# Homo sapiens PYGL Glycogen phosphorylase, liver form (entries 1 to 293 of 1172)

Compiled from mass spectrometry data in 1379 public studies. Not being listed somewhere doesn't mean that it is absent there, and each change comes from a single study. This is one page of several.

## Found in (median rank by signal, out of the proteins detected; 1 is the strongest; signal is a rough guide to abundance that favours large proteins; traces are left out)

TEX cells	#38 of 6800 (1 study)
urothelial cells (Homo sapiens with BK polyomavirus)	#66 of 7500 (1 study)
liver microtissues	#28 of 1300 (1 study)
urothelial cells	#67 of 7500 (1 study)
NCI-H1568 cells	#67 of 7200 (1 study)
neutrophils	#47 of 2900 (5 studies, 31 to 1500)
THP-1 macrophages (Homo sapiens with Vaccinia virus)	#75 of 7200 (1 study)
cartilage chondrocytes	#50 of 3100 (1 study)
urothelial tumor cells	#56 of 3700 (1 study)
sweat	#30 of 920 (2 studies, 29 to 32)
LM2 cells	#87 of 7400 (1 study)
osteosarcoma cells	#87 of 7100 (1 study)
OKF6/TERT1 cells	#71 of 4100 (1 study)
hepatocytes	#69 of 3500 (7 studies, 43 to 180)
articular chondrocytes	#100 of 7200 (1 study)
retina	#79 of 4100 (2 studies, 30 to 130)
urothelial tumoroids	#79 of 3800 (1 study)
MDA-MB-231-LM2 cells	#97 of 5600 (1 study)
OCI-AML2 cells	#97 of 5200 (2 studies, 89 to 100)
SCC13 cells	#93 of 4400 (1 study)
KM12L4a cells	#110 of 5600 (1 study)
HaCaT cells (Homo sapiens with Human alphaherpesvirus 1)	#110 of 5800 (1 study)
cartilage	#38 of 620 (1 study)
UPMM2 cells	#85 of 3000 (1 study)
UPMM3 cells	#93 of 3200 (1 study)
organotypic epidermis	#140 of 6700 (1 study)
cervical squamous cell carcinoma cells	#140 of 6300 (1 study)
U1 cells (Homo sapiens with Human immunodeficiency virus 1)	#140 of 6400 (1 study)
retinal pigment epithelium	#150 of 7100 (1 study)
blood neutrophils	#110 of 3800 (9 studies, middle half 64 to 150)
OCI-AML5 cells	#140 of 5900 (1 study)
GSC456 glioblastoma stem cells	#150 of 7000 (1 study)
ME-1 cells	#140 of 5800 (1 study)
trophoblast stem cells	#130 of 4400 (1 study)
adipocytes	#120 of 3700 (2 studies, 61 to 180)
liver	#140 of 4700 (21 studies, middle half 62 to 190)
ML-2 cells	#160 of 5800 (1 study)
pleura	#160 of 5500 (1 study)
synovial membrane	#180 of 7000 (1 study)
iris	#110 of 2800 (1 study)
OCI-AML3 cells	#140 of 4300 (3 studies, 96 to 270)
kidney tubular epithelial cells	#210 of 9200 (1 study)
iPSC-derived retinal pigment epithelium	#190 of 7600 (1 study)
RERF-LC-KJ cells	#130 of 3300 (1 study)
SCaBER cells	#170 of 5400 (1 study)
bladder cancer cell lines	#160 of 4900 (1 study)
iPSC-derived macrophages	#160 of 4500 (4 studies, 76 to 1200)
uterine fluid	#120 of 2400 (1 study)
CHME3 cells	#150 of 3800 (1 study)
medulla oblongata	#130 of 2900 (1 study)
renal proximal tubular epithelial cells	#220 of 7500 (1 study)
low-density neutrophils	#140 of 3200 (1 study)
LNCaP-abl cells	#110 of 1900 (1 study)
Kasumi-1 cells	#170 of 4500 (3 studies, 33 to 220)
NB4 cells	#180 of 4900 (2 studies, 42 to 320)
low-grade serous ovarian cancer cells	#150 of 3400 (1 study)
PLB-985 cells	#200 of 5900 (1 study)
N/TERT keratinocytes	#180 of 4700 (1 study)
BT-549 cells	#210 of 5900 (4 studies, 72 to 610)
renal proximal tubular epithelial cells (Homo sapiens with BK polyomavirus)	#240 of 7500 (1 study)
nasal epithelium ALI culture	#180 of 4300 (1 study)
osteoblasts	#240 of 7100 (1 study)
nasal epithelium ALI culture (Homo sapiens with Severe acute respiratory syndrome coronavirus 2)	#190 of 4300 (1 study)
ACH-3P cells	#150 of 2600 (1 study)
ovarian clear cell carcinoma cells	#230 of 6100 (1 study)
SW1990 cells	#250 of 7000 (1 study)
KBM-7 cells	#260 of 7500 (1 study)
SIG-M5 cells	#230 of 5800 (1 study)
SKOV3-IP1 cells	#240 of 6300 (1 study)
wound fluid	#86 of 750 (1 study)
SNU-423 cells	#260 of 6600 (1 study)
primary hepatocytes	#220 of 4900 (3 studies, 150 to 240)
A1847 cells	#210 of 4400 (1 study)
MM6 cells	#250 of 5900 (1 study)
HCC827 cells	#220 of 4500 (2 studies, 99 to 350)
head and neck squamous cell carcinoma tumor	#320 of 9200 (1 study)
peripheral blood mononuclear cells	#260 of 6100 (4 studies, 97 to 700)
blood platelets	#170 of 2600 (4 studies, 120 to 290)
AML cells	#260 of 5800 (4 studies, 52 to 830)
placenta barrier model	#290 of 7000 (1 study)
293T cells	#260 of 5400 (2 studies, 180 to 340)
OVCAR-8 cells	#270 of 6000 (3 studies, 180 to 330)
CD34+ hematopoietic stem/progenitor cells	#290 of 7000 (1 study)
gingival crevicular fluid (Homo sapiens with microbial community)	#180 of 2500 (1 study)
Mono-Mac-6 cells	#280 of 6000 (1 study)
parietal cortex	#220 of 3700 (1 study)
HFFF2 cells	#300 of 6700 (1 study)
293T cells (Homo sapiens with Severe acute respiratory syndrome coronavirus 2)	#330 of 7600 (1 study)
mammary epithelial and breast cancer cell lines	#250 of 4300 (1 study)
skin-derived mast cells	#240 of 4100 (1 study)
BxPC-3 cells	#220 of 3300 (3 studies, 220 to 500)
HFFF2 cells (Homo sapiens with Human betaherpesvirus 5)	#310 of 6800 (1 study)
cultured adipocytes	#300 of 6000 (1 study)
occipital cortex	#240 of 3800 (1 study)
EOL-1 cells	#300 of 5900 (1 study)
ovarian carcinoma	#260 of 4400 (1 study)
leukocytes	#120 of 880 (1 study)
A549-hACE2 cells	#330 of 6700 (1 study)
ocular surface	#170 of 1600 (1 study)
intervertebral disc	#160 of 1400 (1 study)
U937 cells	#300 of 5400 (6 studies, 66 to 340)
PC-3 cells	#300 of 5200 (9 studies, middle half 120 to 370)
giant cell tumor of bone cells	#350 of 7000 (1 study)
microglia	#360 of 7200 (1 study)
A549 cells (Homo sapiens with Simian adenovirus Y25 with Severe acute respiratory syndrome coronavirus 2)	#340 of 6400 (1 study)
A549-hACE2 cells (Homo sapiens with Severe acute respiratory syndrome coronavirus 2)	#350 of 6700 (1 study)
subcutaneous adipose tissue	#240 of 3100 (4 studies, 110 to 360)
mesangial cells	#350 of 6800 (1 study)
cancer cell lines	#350 of 6900 (2 studies, 90 to 620)
PL-21 cells	#320 of 5700 (1 study)
Huh7 xenograft tumor (Homo sapiens with Mus musculus)	#290 of 4400 (1 study)
SQ20B cells	#250 of 3200 (1 study)
SK-HEP-1 cells	#270 of 3600 (1 study)
NCI-H838 cells	#250 of 3100 (1 study)
PSN1 cells	#430 of 8900 (1 study)
temporal lobe	#280 of 3800 (1 study)
SK-MEL-239 cells	#320 of 4700 (1 study)
SiHa cells (Homo sapiens with Human papillomavirus type 16)	#290 of 3900 (1 study)
metastatic pancreatic ductal adenocarcinoma tumor	#390 of 7000 (1 study)
decidua	#210 of 1900 (1 study)
visceral adipose tissue	#220 of 2300 (3 studies, 120 to 280)
HBEC3-KT cells	#320 of 4600 (1 study)
synovial fibroblasts	#370 of 6000 (1 study)
lymph node perfusate	#180 of 1500 (1 study)
HFFF-TERT fibroblasts (Homo sapiens with Human betaherpesvirus 5)	#400 of 7000 (2 studies, 360 to 450)
PC-3 and PC-3M cells	#250 of 2600 (1 study)
THP-1 macrophages	#340 of 4800 (8 studies, middle half 270 to 530)
dermal microvascular endothelial cells	#400 of 6700 (2 studies, 200 to 600)
HCT116 cells	#340 of 4900 (33 studies, middle half 250 to 460)
DKFZ-BT66 cells	#370 of 5700 (1 study)
NCI-H1975 cells	#360 of 5500 (2 studies, 170 to 560)
liver spheroids	#300 of 3700 (2 studies, 280 to 320)
3D bone model	#290 of 3300 (1 study)
skin organoid epidermis	#420 of 7100 (1 study)
VM-Cub-1 cells	#240 of 2400 (1 study)
SCC61 cells	#290 of 3300 (1 study)
DU145 cells	#400 of 6200 (2 studies, 280 to 520)
HAP1 cells	#420 of 7100 (11 studies, middle half 330 to 1000)
amnion	#230 of 2100 (1 study)
heart	#270 of 2800 (3 studies, 190 to 280)
MOLM-13 cells	#390 of 5800 (3 studies, 140 to 760)
HLE-B3 cells	#350 of 4600 (1 study)
sputum	#190 of 1400 (4 studies, 41 to 560)
colorectal cancer organoids	#400 of 6200 (3 studies, 190 to 440)
tear fluid	#230 of 2100 (8 studies, middle half 200 to 280)
SUIT-2.028 cells	#220 of 1700 (1 study)
THP-1 cells	#360 of 4800 (17 studies, middle half 330 to 650)
HEK293T cells	#360 of 4900 (47 studies, middle half 260 to 830)
keratinocytes	#330 of 4100 (6 studies, 240 to 450)
Caco-2 cells (Homo sapiens with Severe acute respiratory syndrome coronavirus 2)	#370 of 5100 (4 studies, 210 to 840)
Caco-2 cells	#360 of 4900 (6 studies, 120 to 1900)
Panc 10.05 cells	#390 of 5500 (1 study)
HUVEC-CS cells	#410 of 5900 (1 study)
epidermis of skin equivalent	#320 of 3700 (1 study)
stem cell-derived cardiomyocyte aggregates	#340 of 4000 (1 study)
anus	#270 of 2600 (1 study)
GAMG cells	#450 of 7000 (2 studies, 380 to 520)
pancreatic stellate cells	#350 of 4200 (1 study)
thrombus	#230 of 1800 (2 studies, 160 to 290)
HaCaT cells	#250 of 2200 (10 studies, middle half 200 to 470)
H226 cells	#300 of 3100 (1 study)
RMG-1 cells	#270 of 2500 (1 study)
vertebra	#410 of 5700 (1 study)
SKM-1 cells	#420 of 6000 (1 study)
peripheral blood AML blasts	#410 of 5500 (1 study)
intervertebral disc (Homo sapiens with Mycobacterium tuberculosis)	#200 of 1400 (1 study)
bile	#250 of 2000 (2 studies, 200 to 290)
3D intestinal model (Homo sapiens with Entamoeba histolytica)	#190 of 1200 (1 study)
tear fluid and conjunctival cells	#180 of 1100 (1 study)
MCF7 and T47D cells	#480 of 7400 (1 study)
cytotrophoblast progenitor cells	#300 of 2900 (1 study)
DKFZ-BT40 cells	#430 of 5600 (1 study)
luminal progenitor cells	#430 of 5800 (1 study)
platelets	#320 of 3100 (7 studies, 180 to 470)
peripheral blood leukemia cells	#430 of 5600 (3 studies, 290 to 450)
skeletal muscle	#310 of 3000 (9 studies, middle half 120 to 870)
pelvis	#430 of 5400 (1 study)
HL-60 cells	#400 of 4600 (6 studies, 140 to 1200)
H441 cells	#510 of 7600 (3 studies, 500 to 540)
dental pulp	#170 of 870 (1 study)
hepatocyte spheroids	#330 of 3200 (3 studies, 160 to 400)
epiretinal membrane	#200 of 1200 (1 study)
saliva	#160 of 740 (9 studies, middle half 120 to 240)
pericytes	#480 of 6500 (1 study)
Tig120 fibroblasts	#350 of 3500 (1 study)
H4 neuroglioma cells	#350 of 3500 (1 study)
A549-ACE2 cells (Homo sapiens with Severe acute respiratory syndrome coronavirus 2)	#460 of 5700 (3 studies, 400 to 680)
MIA PaCa-2 cells	#430 of 5000 (12 studies, middle half 330 to 650)
RCC4 cells	#500 of 6300 (1 study)
Expi293F cells	#370 of 3400 (1 study)
iPSC-derived astrocytes (Homo sapiens with JC polyomavirus)	#550 of 7600 (1 study)
CD34+ bone marrow cells	#410 of 4100 (1 study)
saliva (microbial community with Homo sapiens)	#220 of 1100 (1 study)
nasal secretions	#240 of 1400 (1 study)
THP-1 cells (Homo sapiens with Semliki Forest virus)	#460 of 4900 (1 study)
A549-ACE2 cells	#500 of 5700 (3 studies, 460 to 700)
triple-negative breast cancer cells	#310 of 2300 (1 study)
BJ fibroblasts	#330 of 2500 (1 study)
MUTZ-3 cells	#430 of 4200 (1 study)
pelvis bone marrow	#490 of 5500 (1 study)
MRC-5 cells (Homo sapiens with Simian adenovirus Y25 with Severe acute respiratory syndrome coronavirus 2)	#520 of 5900 (1 study)
valve interstitial cells	#590 of 7600 (1 study)
CHLA-266 cells	#350 of 2700 (1 study)
MV4-11 cells	#540 of 6300 (6 studies, 180 to 600)
gingival crevicular fluid	#200 of 880 (1 study)
tumor pericytes	#520 of 5600 (1 study)
bone marrow mesenchymal stem cells	#520 of 5500 (2 studies, 270 to 770)
KM12SM cells	#570 of 6700 (1 study)
UM-UC-3 cells	#450 of 4100 (2 studies, 240 to 670)
tonsil	#330 of 2200 (1 study)
HepAD38 cells	#470 of 4400 (1 study)
Ishikawa cells	#520 of 5400 (2 studies, 250 to 800)
pericytes (Homo sapiens with Human immunodeficiency virus 1 with Severe acute respiratory syndrome coronavirus 2)	#580 of 6500 (1 study)
bronchial epithelial cells (Homo sapiens with Severe acute respiratory syndrome-related coronavirus)	#530 of 5400 (1 study)
epidermal keratinocytes	#390 of 2900 (3 studies, 300 to 1800)
articular cartilage	#450 of 3800 (2 studies, 410 to 490)
IGROV1 cells	#520 of 5200 (1 study)
LNCaP AI cells	#600 of 6700 (1 study)
OECM-1 cells	#600 of 6700 (1 study)
RKO cells	#550 of 5600 (8 studies, middle half 360 to 730)
acute myeloid leukemia cells	#480 of 4300 (1 study)
iPSC-derived microglia	#510 of 4800 (4 studies, 290 to 680)
limbal epithelial stem cells	#480 of 4100 (1 study)
endothelial cells	#380 of 2700 (2 studies, 330 to 430)
fibroblasts (Homo sapiens with human cytomegalovirus)	#610 of 6600 (1 study)
AML blasts	#570 of 5800 (2 studies, 330 to 820)
mesenchymal stem cells	#600 of 6300 (3 studies, 550 to 1000)
bone marrow	#470 of 3800 (2 studies, 440 to 500)
WM239A cells	#650 of 7200 (1 study)
macrophages	#460 of 3600 (2 studies, 440 to 480)
SK-MEL-28 cells	#640 of 7000 (2 studies, 580 to 700)
peripheral blood leukocytes	#490 of 4100 (1 study)
bronchial epithelial cells (Homo sapiens with Severe acute respiratory syndrome coronavirus 2)	#570 of 5400 (1 study)
monocytes (Homo sapiens with Zika virus)	#410 of 2800 (1 study)
type 2 skeletal muscle fibers	#340 of 1900 (1 study)
gastric tumor tissue	#300 of 1500 (1 study)
JSQ-3 cells	#450 of 3300 (1 study)
hepatic progenitor cells	#460 of 3400 (1 study)
dental plaque (microbial community with Homo sapiens)	#390 of 2500 (1 study)
ARPE-19 cells	#640 of 6600 (2 studies, 200 to 1100)
drain fluid	#300 of 1500 (1 study)
cholangiocytes	#680 of 7500 (1 study)
hepatocyte-like cells	#450 of 3300 (1 study)
3D intestinal model	#260 of 1100 (1 study)
K029A cells	#650 of 6600 (1 study)
cultured breast cell line	#670 of 6900 (1 study)
RPE1 cells	#560 of 4600 (3 studies, 370 to 2400)
SW480 and SW620 cells	#500 of 3700 (1 study)
bone marrow plasma cells	#640 of 5900 (1 study)
SW620 cells	#590 of 5000 (6 studies, 380 to 950)
inner limiting membrane	#220 of 670 (1 study)
SNU-C5 cells (Homo sapiens with Escherichia coli)	#790 of 9100 (1 study)
bronchial epithelial cells	#500 of 3700 (3 studies, 280 to 510)
HEK293T cells (Homo sapiens with Severe acute respiratory syndrome coronavirus 2)	#610 of 5200 (1 study)
oral squamous cell carcinoma tissue	#340 of 1700 (1 study)
monocyte-derived macrophages	#520 of 3900 (10 studies, middle half 370 to 780)
upper respiratory tract swabs (Homo sapiens with Severe acute respiratory syndrome coronavirus 2)	#290 of 1200 (1 study)
OE33 cells	#570 of 4600 (2 studies, 470 to 680)
SW1710 cells	#430 of 2500 (1 study)
HT-1080 cells	#600 of 5000 (5 studies, 290 to 2100)
podocytes	#440 of 2700 (2 studies, 270 to 610)
SNU-C5 cells	#760 of 8000 (1 study)
gastric tumor stroma	#340 of 1500 (1 study)
OCI cells	#460 of 2900 (1 study)
tumor	#680 of 6200 (1 study)
monocytes	#460 of 2900 (4 studies, 260 to 590)
vertebra bone marrow	#640 of 5400 (1 study)
trophectoderm-like cells	#810 of 8600 (1 study)
seminal vesicle	#370 of 1800 (1 study)
A549-ACE2 cells (Homo sapiens with Severe acute respiratory syndrome-related coronavirus)	#660 of 5700 (1 study)
surgical drain fluid	#360 of 1700 (1 study)
skull bone marrow	#580 of 4300 (1 study)
intermediate monocytes	#560 of 4100 (1 study)
iPSC-derived myoblasts	#660 of 5700 (1 study)
cerebral thrombus	#200 of 530 (1 study)
H292 cells	#360 of 1700 (1 study)
pericytes (Homo sapiens with Severe acute respiratory syndrome coronavirus 2)	#710 of 6500 (1 study)
SGBS preadipocytes	#460 of 2600 (1 study)
SW480 cells	#720 of 6500 (9 studies, middle half 360 to 780)
A549 cells	#710 of 6200 (29 studies, middle half 460 to 910)
tumor interstitial fluid	#430 of 2200 (1 study)
myoblasts (Homo sapiens with Zika virus)	#520 of 3300 (1 study)
BPH1 cells	#360 of 1600 (1 study)
KG-1 cells	#720 of 6000 (1 study)
Hs 578T cells	#690 of 5600 (2 studies, 330 to 1100)
fibroblasts (Homo sapiens with Murine respirovirus)	#790 of 7300 (1 study)
HK-2 cells (Homo sapiens with Severe acute respiratory syndrome coronavirus 2)	#610 of 4300 (1 study)
WI-38 cells	#470 of 2500 (1 study)
umbilical vein endothelial cells	#680 of 5400 (5 studies, 190 to 3700)
exocrine pancreas parenchyma	#720 of 5900 (1 study)
HSC-6 cells	#530 of 3200 (1 study)
mitral valve	#510 of 3000 (1 study)
HCC38 cells	#290 of 960 (1 study)